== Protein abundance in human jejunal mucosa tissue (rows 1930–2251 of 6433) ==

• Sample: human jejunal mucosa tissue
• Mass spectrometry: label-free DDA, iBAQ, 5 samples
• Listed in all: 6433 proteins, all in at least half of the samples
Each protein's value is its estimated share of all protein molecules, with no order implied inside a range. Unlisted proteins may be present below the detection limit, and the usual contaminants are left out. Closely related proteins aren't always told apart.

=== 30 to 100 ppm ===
• AAMDC – Mth938 domain-containing protein [Q9H7C9]
• ABCB10 – ATP-binding cassette sub-family B member 10, mitochondrial [Q9NRK6]
• ABCB8 – Mitochondrial potassium channel ATP-binding subunit [Q9NUT2]
• Abce1 – ATP-binding cassette sub-family E member 1 [P61222]
• ABHD16A – Phosphatidylserine lipase ABHD16A [O95870]
• ACAD11 – Acyl-CoA dehydrogenase family member 11 [Q709F0]
• ACAD8 – Isobutyryl-CoA dehydrogenase, mitochondrial [Q9UKU7]
• ACAD9 – Complex I assembly factor ACAD9, mitochondrial [Q9H845]
• ACOT7 – Cytosolic acyl coenzyme A thioester hydrolase [O00154]
• ACSL1 – Long-chain-fatty-acid--CoA ligase 1 [P33121]
• ACSL3 – Fatty acid CoA ligase Acsl3 [O95573]
• ADK – Adenosine kinase [P55263]
• ADSS2 – Adenylosuccinate synthetase isozyme 2 [P30520]
• AGPAT1 – 1-acyl-sn-glycerol-3-phosphate acyltransferase alpha [Q99943]
• AGT – Angiotensinogen [P01019]
• AHSA1 – Activator of 90 kDa heat shock protein ATPase homolog 1 [O95433]
• ALG2 – Alpha-1,3/1,6-mannosyltransferase ALG2 [Q9H553]
• AMDHD2 – N-acetylglucosamine-6-phosphate deacetylase [Q9Y303]
• AMFR – E3 ubiquitin-protein ligase AMFR [Q9UKV5]
• ANO10 – Anoctamin-10 [Q9NW15]
• AP2M1 – AP-2 complex subunit mu [Q96CW1]
• APOB – Apolipoprotein B-100 [P04114]
• APOE – Apolipoprotein E [P02649]
• APOL2 – Apolipoprotein L2 [Q9BQE5]
• ARL6IP5 – PRA1 family protein 3 [O75915]
• ARL8B – ADP-ribosylation factor-like protein 8B [Q9NVJ2]
• ARPC1A – Actin-related protein 2/3 complex subunit 1A [Q92747]
• ATAD3A – ATPase family AAA domain-containing protein 3A [Q9NVI7]
• ATL2 – Atlastin-2 [Q8NHH9]
• ATP2B1 – Plasma membrane calcium-transporting ATPase 1 [P20020]
• ATP6V1C1 – V-type proton ATPase subunit C 1 [P21283]
• AUP1 – Lipid droplet-regulating VLDL assembly factor AUP1 [Q9Y679]
• BCKDHA – 2-oxoisovalerate dehydrogenase subunit alpha, mitochondrial [P12694]
• BCKDHB – 2-oxoisovalerate dehydrogenase subunit beta, mitochondrial [P21953]
• BLOC1S4 – Biogenesis of lysosome-related organelles complex 1 subunit 4 [Q9NUP1]
• BROX – BRO1 domain-containing protein BROX [Q5VW32]
• BTD – Biotinidase [P43251]
• C11orf68 – UPF0696 protein C11orf68 [Q9H3H3]
• C1QC – Complement C1q subcomponent subunit C [P02747]
• C6orf47 – Uncharacterized protein C6orf47 [O95873]
• CAD – Multifunctional protein CAD [P27708]
• CARHSP1 – Calcium-regulated heat-stable protein 1 [Q9Y2V2]
• CAV1 – Caveolin-1 [Q03135]
• CC2D1A – Coiled-coil and C2 domain-containing protein 1A [Q6P1N0]
• CCDC47 – PAT complex subunit CCDC47 [Q96A33]
• CD2AP – CD2-associated protein [Q9Y5K6]
• CD44 – CD44 antigen [P16070]
• CD68 – Macrosialin [P34810]
• CD7 – T-cell antigen CD7 [P09564]
• CD8A – T-cell surface glycoprotein CD8 alpha chain [P01732]
• CDS1 – Phosphatidate cytidylyltransferase 1 [Q92903]
• CES1 – Liver carboxylesterase 1 [P23141]
• CFH – Complement factor H [P08603]
• CGN – Cingulin [Q9P2M7]
• CHCHD3 – MICOS complex subunit MIC19 [Q9NX63]
• CHID1 – Chitinase domain-containing protein 1 [Q9BWS9]
• CIAO1 – Probable cytosolic iron-sulfur protein assembly protein CIAO1 [O76071]
• CIAO2B – Cytosolic iron-sulfur assembly component 2B [Q9Y3D0]
• CLIC4 – Chloride intracellular channel protein 4 [Q9Y696]
• CLINT1 – Clathrin interactor 1 [Q14677]
• CLYBL – Citramalyl-CoA lyase, mitochondrial [Q8N0X4]
• CNN2 – Calponin-2 [Q99439]
• COG8 – Conserved oligomeric Golgi complex subunit 8 [Q96MW5]
• COPS4 – COP9 signalosome complex subunit 4 [Q9BT78]
• COPS6 – COP9 signalosome complex subunit 6 [Q7L5N1]
• COPS7A – COP9 signalosome complex subunit 7a [Q9UBW8]
• COQ6 – Ubiquinone biosynthesis monooxygenase COQ6, mitochondrial [Q9Y2Z9]
• COQ8A – Atypical kinase COQ8A, mitochondrial [Q8NI60]
• CP – Ceruloplasmin [P00450]
• CRADD – Death domain-containing protein CRADD [P78560]
• CRELD2 – Protein disulfide isomerase CRELD2 [Q6UXH1]
• CSNK1A1 – Casein kinase I isoform alpha [P48729]
• CSNK2A1/CSNK2A3 – Casein kinase II subunit alpha [P68400]
• CTSA – Lysosomal protective protein [P10619]
• CYB561D2 – Transmembrane reductase CYB561D2 [O14569]
• CYGB – Cytoglobin [Q8WWM9]
• CYP2C19 – Cytochrome P450 2C19 [P33261]
• DCPS – m7GpppX diphosphatase [Q96C86]
• DCTN1 – Dynactin subunit 1 [Q14203]
• DCTN3 – Dynactin subunit 3 [O75935]
• Dctn6 – Dynactin subunit 6 [Q9WUB4]
• DCUN1D1 – DCN1-like protein 1 [Q96GG9]
• DGKA – Diacylglycerol kinase alpha [P23743]
• DIAPH1 – Protein diaphanous homolog 1 [O60610]
• DNAJA1 – DnaJ homolog subfamily A member 1 [P31689]
• DNAJC11 – DnaJ homolog subfamily C member 11 [Q9NVH1]
• DNAJC9 – DnaJ homolog subfamily C member 9 [Q8WXX5]
• DPAGT1 – UDP-N-acetylglucosamine--dolichyl-phosphate N-acetylglucosaminephosphotransferase [Q9H3H5]
• DPM1 – Dolichol-phosphate mannosyltransferase subunit 1 [O60762]
• DPYD – Dihydropyrimidine dehydrogenase [NADP(+)] [Q12882]
• DRAP1 – Dr1-associated corepressor [Q14919]
• DYNC1LI1 – Cytoplasmic dynein 1 light intermediate chain 1 [Q9Y6G9]
• EIF2AK2 – Interferon-induced, double-stranded RNA-activated protein kinase [P19525]
• EIF4EBP2 – Eukaryotic translation initiation factor 4E-binding protein 2 [Q13542]
• ELMO3 – Engulfment and cell motility protein 3 [Q96BJ8]
• ENOPH1 – Enolase-phosphatase E1 [Q9UHY7]
• ENTPD8 – Ectonucleoside triphosphate diphosphohydrolase 8 [Q5MY95]
• EPS8 – Epidermal growth factor receptor kinase substrate 8 [Q12929]
• EVL – Ena/VASP-like protein [Q9UI08]
• F2 – Prothrombin [P00734]
• FAM234A – Protein FAM234A [Q9H0X4]
• FAM98B – Protein FAM98B [Q52LJ0]
• FBLN1 – Fibulin-1 [P23142]
• Fbln5 – Fibulin-5 [Q9WVH9]
• FDPS – Farnesyl pyrophosphate synthase [P14324]
• FLAD1 – FAD synthase [Q8NFF5]
• FN3KRP – Ketosamine-3-kinase [Q9HA64]
• GAK – Cyclin-G-associated kinase [O14976]
• GALK2 – N-acetylgalactosamine kinase [Q01415]
• GATD1 – Glutamine amidotransferase-like class 1 domain-containing protein 1 [Q8NB37]
• GBA2 – Non-lysosomal glucosylceramidase [Q9HCG7]
• GBE1 – 1,4-alpha-glucan-branching enzyme [Q04446]
• GBP1 – Guanylate-binding protein 1 [P32455]
• GCN1 – Stalled ribosome sensor GCN1 [Q92616]
• GCSH – Glycine cleavage system H protein, mitochondrial [P23434]
• GDPGP1 – GDP-D-glucose phosphorylase 1 [Q6ZNW5]
• GHRL – Appetite-regulating hormone [Q9UBU3]
• GLYCTK – Glycerate kinase [Q8IVS8]
• GNAI3 – Guanine nucleotide-binding protein G(i) subunit alpha-3 [P08754]
• GNL1 – Guanine nucleotide-binding protein-like 1 [P36915]
• GOSR1 – Golgi SNAP receptor complex member 1 [O95249]
• GOSR2 – Golgi SNAP receptor complex member 2 [O14653]
• GPAA1 – GPI-anchor transamidase component GPAA1 [O43292]
• GRPEL1 – GrpE protein homolog 1, mitochondrial [Q9HAV7]
• GSTM2 – Glutathione S-transferase Mu 2 [P28161]
• H6PD – GDH/6PGL endoplasmic bifunctional protein [O95479]
• HACD3 – Very-long-chain (3R)-3-hydroxyacyl-CoA dehydratase 3 [Q9P035]
• HGD – Homogentisate 1,2-dioxygenase [Q93099]
• HID1 – Protein HID1 [Q8IV36]
• HINT3 – Adenosine 5'-monophosphoramidase HINT3 [Q9NQE9]
• HLA-DPB1 – HLA class II histocompatibility antigen, DP beta 1 chain [P04440]
• HNMT – Histamine N-methyltransferase [P50135]
• HOOK2 – Protein Hook homolog 2 [Q96ED9]
• HP1BP3 – Heterochromatin protein 1-binding protein 3 [Q5SSJ5]
• HSPH1 – Heat shock protein 105 kDa [Q92598]
• HUWE1 – E3 ubiquitin-protein ligase HUWE1 [Q7Z6Z7]
• HYI – Putative hydroxypyruvate isomerase [Q5T013]
• IDE – Insulin-degrading enzyme [P14735]
• IDNK – Probable gluconokinase [Q5T6J7]
• IGBP1 – Immunoglobulin-binding protein 1 [P78318]
• IGHV1-46 – Immunoglobulin heavy variable 1-46 [P01743]
• IGLV6-57 – Immunoglobulin lambda variable 6-57 [P01721]
• IL18 – Interleukin-18 [Q14116]
• ISYNA1 – Inositol-3-phosphate synthase 1 [Q9NPH2]
• ITGA3 – Integrin alpha-3 [P26006]
• ITIH4 – Inter-alpha-trypsin inhibitor heavy chain H4 [Q14624]
• ITLN2 – Intelectin-2 [Q8WWU7]
• IVD – Isovaleryl-CoA dehydrogenase, mitochondrial [P26440]
• KANK2 – KN motif and ankyrin repeat domain-containing protein 2 [Q63ZY3]
• KCMF1 – E3 ubiquitin-protein ligase KCMF1 [Q9P0J7]
• KPNA3 – Importin subunit alpha-4 [O00505]
• L2HGDH – L-2-hydroxyglutarate dehydrogenase, mitochondrial [Q9H9P8]
• LACTB – Serine beta-lactamase-like protein LACTB, mitochondrial [P83111]
• LAMB2 – Laminin subunit beta-2 [P55268]
• LAMTOR5 – Ragulator complex protein LAMTOR5 [O43504]
• LANCL1 – Glutathione S-transferase LANCL1 [O43813]
• LARS1 – Leucine--tRNA ligase, cytoplasmic [Q9P2J5]
• LGALS2 – Galectin-2 [P05162]
• LLGL2 – LLGL scribble cell polarity complex component 2 [Q6P1M3]
• LRBA – Lipopolysaccharide-responsive and beige-like anchor protein [P50851]
• LRRFIP1 – Leucine-rich repeat flightless-interacting protein 1 [Q32MZ4]
• LSM7 – U6 snRNA-associated Sm-like protein LSm7 [Q9UK45]
• LSR – Lipolysis-stimulated lipoprotein receptor [Q86X29]
• LZIC – Protein LZIC [Q8WZA0]
• MAN2B1 – Lysosomal alpha-mannosidase [O00754]
• MAN2C1 – Alpha-mannosidase 2C1 [Q9NTJ4]
• MAP2K3 – Dual specificity mitogen-activated protein kinase kinase 3 [P46734]
• MAPK13 – Mitogen-activated protein kinase 13 [O15264]
• MBNL1 – Muscleblind-like protein 1 [Q9NR56]
• MCCC1 – Methylcrotonoyl-CoA carboxylase subunit alpha, mitochondrial [Q96RQ3]
• MCFD2 – Multiple coagulation factor deficiency protein 2 [Q8NI22]
• MCM2 – DNA replication licensing factor MCM2 [P49736]
• ME1 – NADP-dependent malic enzyme [P48163]
• MEMO1 – Protein MEMO1 [Q9Y316]
• MESD – LRP chaperone MESD [Q14696]
• METAP1 – Methionine aminopeptidase 1 [P53582]
• MFF – Mitochondrial fission factor [Q9GZY8]
• MGAM2 – Probable maltase-glucoamylase 2 [Q2M2H8]
• MGLL – Monoglyceride lipase [Q99685]
• MIEN1 – Migration and invasion enhancer 1 [Q9BRT3]
• MLYCD – Malonyl-CoA decarboxylase, mitochondrial [O95822]
• MPV17 – Mitochondrial inner membrane protein Mpv17 [P39210]
• MRPL10 – Large ribosomal subunit protein uL10m [Q7Z7H8]
• MRPL14 – Large ribosomal subunit protein uL14m [Q6P1L8]
• MRPL15 – Large ribosomal subunit protein uL15m [Q9P015]
• MRPL21 – Large ribosomal subunit protein bL21m [Q7Z2W9]
• MRPL37 – Large ribosomal subunit protein mL37 [Q9BZE1]
• MRPL40 – Large ribosomal subunit protein mL40 [Q9NQ50]
• MRPL45 – Large ribosomal subunit protein mL45 [Q9BRJ2]
• MRPS17 – Small ribosomal subunit protein uS17m [Q9Y2R5]
• MRPS6 – Small ribosomal subunit protein bS6m [P82932]
• MRPS7 – Small ribosomal subunit protein uS7m [Q9Y2R9]
• MSRA – Mitochondrial peptide methionine sulfoxide reductase [Q9UJ68]
• MT-ATP8 – ATP synthase F(0) complex subunit 8 [P03928]
• NADSYN1 – Glutamine-dependent NAD(+) synthetase [Q6IA69]
• NAE1 – NEDD8-activating enzyme E1 regulatory subunit [Q13564]
• NAGA – Alpha-N-acetylgalactosaminidase [P17050]
• NAT1 – Arylamine N-acetyltransferase 1 [P18440]
• NCK2 – Cytoplasmic protein NCK2 [O43639]
• NCKAP1 – Nck-associated protein 1 [Q9Y2A7]
• NCSTN – Nicastrin [Q92542]
• NDUFB5 – NADH dehydrogenase [ubiquinone] 1 beta subcomplex subunit 5, mitochondrial [O43674]
• NMT1 – Glycylpeptide N-tetradecanoyltransferase 1 [P30419]
• NOMO2/NOMO3 – BOS complex subunit NOMO2 [Q5JPE7]
• NQO2 – Ribosyldihydronicotinamide dehydrogenase [quinone] [P16083]
• NRM – Nurim [Q8IXM6]
• NUCB2 – Nucleobindin-2 [P80303]
• NUDT8 – Mitochondrial coenzyme A diphosphatase NUDT8 [Q8WV74]
• NUP93 – Nuclear pore complex protein Nup93 [Q8N1F7]
• OGFR – Opioid growth factor receptor [Q9NZT2]
• OPA1 – Dynamin-like GTPase OPA1, mitochondrial [O60313]
• OSBP – Oxysterol-binding protein 1 [P22059]
• PCCA – Propionyl-CoA carboxylase alpha chain, mitochondrial [P05165]
• PDAP1 – 28 kDa heat- and acid-stable phosphoprotein [Q13442]
• PDE12 – 2',5'-phosphodiesterase 12 [Q6L8Q7]
• PDIA2 – Protein disulfide-isomerase A2 [Q13087]
• PDLIM3 – PDZ and LIM domain protein 3 [Q53GG5]
• PDZD11 – PDZ domain-containing protein 11 [Q5EBL8]
• PFAS – Phosphoribosylformylglycinamidine synthase [O15067]
• PFDN2 – Prefoldin subunit 2 [Q9UHV9]
• PFN2 – Profilin-2 [P35080]
• PGPEP1 – Pyroglutamyl-peptidase 1 [Q9NXJ5]
• PHETA1 – Sesquipedalian-1 [Q8N4B1]
• PITHD1 – PITH domain-containing protein 1 [Q9GZP4]
• PITPNA – Phosphatidylinositol transfer protein alpha isoform [Q00169]
• PNPLA6 – Patatin-like phospholipase domain-containing protein 6 [Q8IY17]
• POLR2C – DNA-directed RNA polymerase II subunit RPB3 [P19387]
• PON2 – Serum paraoxonase/arylesterase 2 [Q15165]
• PPID – Peptidyl-prolyl cis-trans isomerase D [Q08752]
• PPIF – Peptidyl-prolyl cis-trans isomerase F, mitochondrial [P30405]
• PPM1F – Protein phosphatase 1F [P49593]
• PPP1R11 – E3 ubiquitin-protein ligase PPP1R11 [O60927]
• PPP2CA – Serine/threonine-protein phosphatase 2A catalytic subunit alpha isoform [P67775]
• PPP2R5D – Serine/threonine-protein phosphatase 2A 56 kDa regulatory subunit delta isoform [Q14738]
• PRG3 – Proteoglycan 3 [Q9Y2Y8]
• PRKAR1A – cAMP-dependent protein kinase type I-alpha regulatory subunit [P10644]
• PRKAR2B – cAMP-dependent protein kinase type II-beta regulatory subunit [P31323]
• PRODH – Proline dehydrogenase 1, mitochondrial [O43272]
• PRPSAP2 – Phosphoribosyl pyrophosphate synthase-associated protein 2 [O60256]
• PSMB5 – Proteasome subunit beta type-5 [P28074]
• PSMB7 – Proteasome subunit beta type-7 [Q99436]
• PSMD12 – 26S proteasome non-ATPase regulatory subunit 12 [O00232]
• PTPA – Serine/threonine-protein phosphatase 2A activator [Q15257]
• QSOX1 – Sulfhydryl oxidase 1 [O00391]
• Rab30 – Ras-related protein Rab-30 [Q923S9]
• RAB3D – Ras-related protein Rab-3D [O95716]
• RAD23A – UV excision repair protein RAD23 homolog A [P54725]
• Rap1a – Ras-related protein Rap-1A [P62835]
• RBM8A – RNA-binding protein 8A [Q9Y5S9]
• RELA – Transcription factor p65 [Q04206]
• RHBDD2 – Rhomboid domain-containing protein 2 [Q6NTF9]
• RING1 – E3 ubiquitin-protein ligase RING1 [Q06587]
• RPA1 – Replication protein A 70 kDa DNA-binding subunit [P27694]
• RPA2 – Replication protein A 32 kDa subunit [P15927]
• RPE – Ribulose-phosphate 3-epimerase [Q96AT9]
• Rpl8 – Large ribosomal subunit protein uL2 [P62918]
• RPS6KA3 – Ribosomal protein S6 kinase alpha-3 [P51812]
• SAE1 – SUMO-activating enzyme subunit 1 [Q9UBE0]
• SCAMP3 – Secretory carrier-associated membrane protein 3 [O14828]
• SCPEP1 – Retinoid-inducible serine carboxypeptidase [Q9HB40]
• SCRIB – Protein scribble homolog [Q14160]
• SDSL – Serine dehydratase-like [Q96GA7]
• SEC11C – Signal peptidase complex catalytic subunit SEC11C [Q9BY50]
• SEC23B – Protein transport protein Sec23B [Q15437]
• SELENOM – Selenoprotein M [Q8WWX9]
• SELENOS – Selenoprotein S [Q9BQE4]
• SERPINF2 – Alpha-2-antiplasmin [P08697]
• SF3A3 – Splicing factor 3A subunit 3 [Q12874]
• Sf3b4 – Splicing factor 3B subunit 4 [Q8QZY9]
• SF3B6 – Splicing factor 3B subunit 6 [Q9Y3B4]
• SLC27A3 – Long-chain fatty acid transport protein 3 [Q5K4L6]
• SLC30A7 – Zinc transporter 7 [Q8NEW0]
• SLC36A1 – Proton-coupled amino acid transporter 1 [Q7Z2H8]
• SLC51B – Organic solute transporter subunit beta [Q86UW2]
• Smad3 – Mothers against decapentaplegic homolog 3 [Q8BUN5]
• SNTB2 – Beta-2-syntrophin [Q13425]
• SNX1 – Sorting nexin-1 [Q13596]
• SNX6 – Sorting nexin-6 [Q9UNH7]
• SORBS3 – Vinexin [O60504]
• SRRT – Serrate RNA effector molecule homolog [Q9BXP5]
• SRSF9 – Serine/arginine-rich splicing factor 9 [Q13242]
• SSRP1 – FACT complex subunit SSRP1 [Q08945]
• ST14 – Suppressor of tumorigenicity 14 protein [Q9Y5Y6]
• STK39 – STE20/SPS1-related proline-alanine-rich protein kinase [Q9UEW8]
• STX7 – Syntaxin-7 [O15400]
• STXBP2 – Syntaxin-binding protein 2 [Q15833]
• SUGT1 – Protein SGT1 homolog [Q9Y2Z0]
• SULT2B1 – Sulfotransferase 2B1 [O00204]
• SUSD2 – Sushi domain-containing protein 2 [Q9UGT4]
• SYNPO – Synaptopodin [Q8N3V7]
• TAPBPL – Tapasin-related protein [Q9BX59]
• TAX1BP3 – Tax1-binding protein 3 [O14907]
• TBC1D17 – TBC1 domain family member 17 [Q9HA65]
• TDP2 – Tyrosyl-DNA phosphodiesterase 2 [O95551]
• TIAL1 – Nucleolysin TIAR [Q01085]
• TJP2 – Tight junction protein 2 [Q9UDY2]
• TJP3 – Tight junction protein ZO-3 [O95049]
• Tmbim6 – Bax inhibitor 1 [Q9D2C7]
• Tmco1 – Calcium load-activated calcium channel [Q921L3]
• TMED5 – Transmembrane emp24 domain-containing protein 5 [Q9Y3A6]
• Tmem50b – Transmembrane protein 50B [Q9D1X9]
• TMEM65 – Transmembrane protein 65 [Q6PI78]
• TNKS1BP1 – 182 kDa tankyrase-1-binding protein [Q9C0C2]
• TPK1 – Thiamine pyrophosphokinase 1 [Q9H3S4]
• TRIM14 – Tripartite motif-containing protein 14 [Q14142]
• TRIM47 – E3 ubiquitin-protein ligase TRIM47 [Q96LD4]
• TXNDC12 – Thioredoxin domain-containing protein 12 [O95881]
• TXNRD1 – Thioredoxin reductase 1, cytoplasmic [Q16881]
• UBA6 – Ubiquitin-like modifier-activating enzyme 6 [A0AVT1]
• UQCR11 – Cytochrome b-c1 complex subunit 10 [O14957]
• VMA22 – Vacuolar ATPase assembly protein VMA22 [Q96NT0]
• VPS29 – Vacuolar protein sorting-associated protein 29 [Q9UBQ0]
• VPS36 – Vacuolar protein-sorting-associated protein 36 [Q86VN1]
• VPS37C – Vacuolar protein sorting-associated protein 37C [A5D8V6]
• VSIR – V-type immunoglobulin domain-containing suppressor of T-cell activation [Q9H7M9]
• VWA5A – von Willebrand factor A domain-containing protein 5A [O00534]
• WBP2 – WW domain-binding protein 2 [Q969T9]
• WDR13 – WD repeat-containing protein 13 [Q9H1Z4]
• WIPF1 – WAS/WASL-interacting protein family member 1 [O43516]
• YARS1 – Tyrosine--tRNA ligase, cytoplasmic [P54577]
• YIPF6 – Protein YIPF6 [Q96EC8]
• ZZEF1 – Zinc finger ZZ-type and EF-hand domain-containing protein 1 [O43149]